== Sus scrofa Phosphoinositide phospholipase C (PLCL1) ==

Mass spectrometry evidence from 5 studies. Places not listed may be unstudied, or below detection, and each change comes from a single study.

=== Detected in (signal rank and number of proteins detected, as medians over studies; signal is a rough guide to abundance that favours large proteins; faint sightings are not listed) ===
- pituitary gland — #1800 of 6400 (1 study)
- right ventricle — #2200 of 5000 (1 study)
- left atrium — #2300 of 5200 (1 study)
- right atrium — #2300 of 5200 (1 study)
- artery — #1500 of 2100 (1 study)
- left ventricle — #2300 of 5000 (1 study)
- caudate nucleus — #2300 of 5100 (1 study)
- cerebral cortex — #2400 of 4600 (1 study)
- lung — #4100 of 6100 (1 study)